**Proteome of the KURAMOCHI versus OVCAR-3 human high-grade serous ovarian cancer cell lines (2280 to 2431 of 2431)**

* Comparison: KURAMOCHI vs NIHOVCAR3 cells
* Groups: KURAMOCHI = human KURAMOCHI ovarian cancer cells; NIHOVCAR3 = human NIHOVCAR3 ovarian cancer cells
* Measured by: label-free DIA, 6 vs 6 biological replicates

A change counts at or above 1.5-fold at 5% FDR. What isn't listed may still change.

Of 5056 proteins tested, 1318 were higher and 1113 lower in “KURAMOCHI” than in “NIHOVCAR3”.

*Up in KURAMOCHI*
symbol	factor	q
THUMPD1	1.6-fold	3e-05
KPNA6	1.6-fold	7e-08
SH3BGRL2	1.6-fold	0.01
NIPSNAP2	1.6-fold	0.0007
LMO7	1.6-fold	0.006
COX4I1	1.6-fold	2e-07
CFL1	1.6-fold	3e-09
DBI	1.6-fold	0.0003
TANC1	1.6-fold	0.005
CHAMP1	1.6-fold	0.0004
TPD52	1.6-fold	2e-08
TNS3	1.6-fold	1e-05
PRMT5	1.6-fold	9e-09
MAVS	1.6-fold	5e-05
SDC2	1.6-fold	0.004
RRAGC	1.6-fold	0.0001
SEPTIN9	1.6-fold	1e-07
TMEM70	1.6-fold	0.002
PPP1R7	1.6-fold	1e-05
LEMD2	1.6-fold	5e-08
ESD	1.6-fold	4e-08
GLUD1/GLUD2	1.6-fold	5e-09
WAC	1.6-fold	0.02
SMG9	1.6-fold	0.0009
EIF2AK2	1.6-fold	3e-06
RAB11B	1.6-fold	0.002
ACOT9	1.6-fold	1e-07
BTF3L4	1.6-fold	0.0007
MICALL2	1.6-fold	0.01
ACADS	1.6-fold	0.001
PMPCB	1.6-fold	7e-08
SPAG7	1.6-fold	0.003
JPT2	1.6-fold	5e-06
CHMP7	1.6-fold	0.0002
MTCH2	1.6-fold	5e-08
ATP1B3	1.6-fold	1e-06
AGRN	1.6-fold	5e-08
MTHFD1L	1.6-fold	2e-07
STAT3	1.6-fold	7e-08
LRRFIP1	1.6-fold	0.0004
WDFY1	1.6-fold	0.0002
PRDX2	1.6-fold	2e-08
EFHD2	1.6-fold	7e-07
TRAF6	1.6-fold	0.02
PABPN1	1.6-fold	1e-05
VCPIP1	1.6-fold	0.0001
ZC3H15	1.6-fold	0.0004
PRDX1	1.6-fold	3e-07
RAB29	1.6-fold	0.0006
TMEM165	1.6-fold	0.002
GNB1	1.6-fold	3e-05
TPT1	1.6-fold	2e-06
RNF31	1.6-fold	0.002
PACSIN2	1.6-fold	1e-05
ACP2	1.6-fold	2e-05
CFAP20	1.6-fold	5e-06
CTPS1	1.6-fold	2e-08
GNAS	1.6-fold	9e-07
GFUS	1.6-fold	6e-10
CS	1.6-fold	3e-09
RIPK2	1.6-fold	0.02
ACO2	1.6-fold	1e-08
RPN2	1.6-fold	1e-08
MRE11	1.6-fold	2e-07
ZHX2	1.6-fold	3e-05
SURF4	1.6-fold	7e-05
CPNE3	1.6-fold	1e-08
RRAGA	1.6-fold	0.0002
HIKESHI	1.6-fold	0.002
RNH1	1.6-fold	1e-05
CUL4A	1.6-fold	0.0002
ERMP1	1.6-fold	3e-07
SRSF5	1.6-fold	0.0005
COPG1	1.6-fold	4e-08
GPAA1	1.5-fold	2e-06
WDR70	1.5-fold	3e-06
NCAM1	1.5-fold	6e-06
ZC3H18	1.5-fold	0.02
TMEM63A	1.5-fold	0.01
ST13	1.5-fold	0.002
ADPRS	1.5-fold	6e-07
SCAMP4	1.5-fold	6e-05
ADISSP	1.5-fold	0.0002
GOLT1B	1.5-fold	0.01
KCNAB2	1.5-fold	0.05
RABAC1	1.5-fold	0.005
USO1	1.5-fold	4e-08
COPG2	1.5-fold	8e-06
CKAP2	1.5-fold	0.01
ALDH9A1	1.5-fold	6e-09
GPATCH4	1.5-fold	0.02
PREPL	1.5-fold	3e-05
VPS36	1.5-fold	9e-05
CTSA	1.5-fold	0.0004
RABIF	1.5-fold	3e-05
HBS1L	1.5-fold	2e-05
NDRG2	1.5-fold	0.01
CHMP4B	1.5-fold	0.0009
DOCK7	1.5-fold	7e-07
SDHA	1.5-fold	2e-07
CDC42EP1	1.5-fold	0.0006
NT5C3A	1.5-fold	0.001
CMTR1	1.5-fold	6e-05
PNPT1	1.5-fold	2e-07
ARPC3	1.5-fold	4e-08
SOX17	1.5-fold	0.009
MESD	1.5-fold	6e-06
FAH	1.5-fold	3e-05
EXOSC8	1.5-fold	0.002
BROX	1.5-fold	9e-07
CLPB	1.5-fold	3e-05
MINK1	1.5-fold	0.006
ARF1	1.5-fold	0.0002
MYO18A	1.5-fold	2e-05
PPP2R5E	1.5-fold	0.007
SEPTIN7	1.5-fold	6e-08
PPP1R13L	1.5-fold	0.03
CHMP3	1.5-fold	0.008
GOPC	1.5-fold	0.0004
HNRNPUL2	1.5-fold	6e-10
DDB1	1.5-fold	1e-09
MIA3	1.5-fold	0.0004
IMPDH2	1.5-fold	2e-08
SEPTIN8	1.5-fold	2e-05
ZC3HC1	1.5-fold	0.0001
MRPS24	1.5-fold	0.004
GBA1	1.5-fold	1e-05
OGFR	1.5-fold	0.0001
ABCB10	1.5-fold	0.05
ROCK2	1.5-fold	7e-06
ARHGEF5	1.5-fold	0.001
ST13P5	1.5-fold	0.002
ABHD12	1.5-fold	0.003
NSUN4	1.5-fold	0.0003
ARPC2	1.5-fold	7e-09
DNAJC21	1.5-fold	0.04
PSME2	1.5-fold	1e-07
SSR4	1.5-fold	3e-07
DNPH1	1.5-fold	0.0006
LIMA1	1.5-fold	6e-05
MDH2	1.5-fold	3e-10

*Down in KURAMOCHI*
gene	factor	q
EIF3F	1.5-fold	4e-08
RTRAF	1.5-fold	1e-05
RPL18	1.5-fold	1e-08
GLDC	1.5-fold	0.02
PRKCI	1.5-fold	8e-08
ACACA	1.5-fold	0.02
EEFSEC	1.5-fold	0.0005
CNOT9	1.5-fold	0.0006
GOSR1	1.5-fold	0.003
TXNDC9	1.5-fold	0.002
DDX52	1.5-fold	0.004